Polar metabolites in frontal cortex of C9orf72 BAC transgenic mice given saline

These mice carry a bacterial artificial chromosome with the whole human C9orf72 gene, including a GGGGCC repeat expansion in its first intron. This expansion is the most common genetic cause of ALS and frontotemporal dementia. The animals received saline injections twice weekly for six weeks as the vehicle arm of a glucose-hypometabolism study, and frontal cortex was collected after perfusion. Polar metabolites were measured by targeted hydrophilic-interaction LC-MS.

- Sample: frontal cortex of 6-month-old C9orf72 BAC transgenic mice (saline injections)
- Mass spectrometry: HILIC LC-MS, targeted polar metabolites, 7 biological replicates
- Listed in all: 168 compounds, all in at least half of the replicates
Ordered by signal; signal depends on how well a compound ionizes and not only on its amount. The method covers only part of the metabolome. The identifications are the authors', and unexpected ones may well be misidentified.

- Creatine
- N-Acetylaspartic acid
- Glutamic acid
- Lactic acid
- Glutamine
- Phosphorylcholine
- Adenosine
- Taurine
- Acetylcarnitine
- Carnitine
- Choline
- Malic acid
- Betaine
- Glycerophosphocholine
- Creatinine
- Proline
- Nicotinamide
- Hypoxanthine
- AMP
- Aspartic acid
- Glutathione
- Arginine
- Adenine
- Citric acid
- Phosphoethanolamine
- Inosine
- myo-Inositol
- Leucine
- Xanthine
- Succinic acid
- Carnosine
- Pyroglutamic acid
- Threonine
- Phenylalanine
- Isoleucine
- Valine
- Acetylcholine
- N6,N6,N6-Trimethyllysine
- Lysine
- D-2-Hydroxyglutaric acid
- Uridine
- Alanine
- Methionine
- Fumaric acid
- Histidine
- N-Acetylaspartylglutamic acid
- Serine
- CAR 3:0
- Glycerol 3-phosphate
- Homoserine
- Pantothenic acid
- Ribulose 5-phosphate
- cis-Aconitic acid
- Citrulline
- GMP
- Uracil
- Tyrosine
- CAR 4:0
- 4-Trimethylammoniobutanoic acid
- Cytidine
- 3-Hydroxy-3-methylglutaric acid
- Asparagine
- S-Adenosylmethionine
- 3-Methylhistidine
- Urocanic acid
- UDP-N-acetylglucosamine
- Gluconic acid
- IMP
- Pipecolic acid
- N-Acetylmethionine
- CDP-choline
- Guanosine
- Ribose 5-phosphate
- Tryptophan
- ADP
- UDP-glucose
- N-Acetylglutamic acid
- 1-Methylnicotinamide
- 2-Hydroxyvaleric acid
- NAD+
- CDP-ethanolamine
- Glucose 6-phosphate
- Glycine
- Guanine
- Ornithine
- Cystathionine
- Sedoheptulose 7-phosphate
- Glyceric acid
- Glutathione disulfide
- 2-Oxoglutaric acid
- Orotic acid
- Aminoadipic acid
- Galactonic acid
- CAR 5:0
- S-Adenosylhomocysteine
- CMP
- Uric acid
- Glucose
- UMP
- GDP
- N-Acetylalanine
- Fructose 6-phosphate
- Thiamine
- Pyruvic acid
- Nicotinamide riboside
- 2-Hydroxycaproic acid
- Allantoin
- Ureidopropionic acid
- Phosphoenolpyruvic acid
- N-Acetylglucosamine 1-phosphate
- ADMA
- N6-Acetyllysine
- Thiamine monophosphate
- Coenzyme A
- Glyceraldehyde 3-phosphate
- N-Acetylglutamine
- Caprylic acid
- 3-Phosphoglyceric acid
- Imidazoleacetic acid
- N-Acetylasparagine
- Fructose
- Argininosuccinic acid
- Cystine
- GDP-glucose
- N-Acetylornithine
- Deoxyuridine
- Ribose
- 4-Pyridoxic acid
- N-Formylmethionine
- Phosphocreatine
- Deoxyadenosine
- Hypotaurine
- Cytosine
- Thymidine
- FAD
- Acetyl-CoA
- Hippuric acid
- Thymine
- ADP-glucose
- ATP
- 6-Phosphogluconic acid
- CAR 6:0
- UDP
- Indoxyl sulfate
- NMN
- UDP-glucuronic acid
- N-Acetylglucosamine
- Guanidoacetic acid
- Glucosamine 6-phosphate
- Riboflavin
- Fructose 1,6-bisphosphate
- NADH
- NADP+
- cAMP
- AICAR
- Ribulose
- Carbamoylaspartic acid
- GTP
- NADPH
- Deoxyinosine
- Phosphoserine
- Purine
- Glucuronic acid
- 1-Methyladenosine
- Kynurenic acid
- CDP
- Sedoheptulose 1,7-bisphosphate
- 3-Indolepropionic acid

The leading metabolites are creatine, N-acetylaspartate, glutamate, lactate and glutamine, typical of cortex. As in most post-mortem brain extracts, adenosine and AMP rank far above ATP and phosphocreatine, consistent with nucleotide breakdown during collection.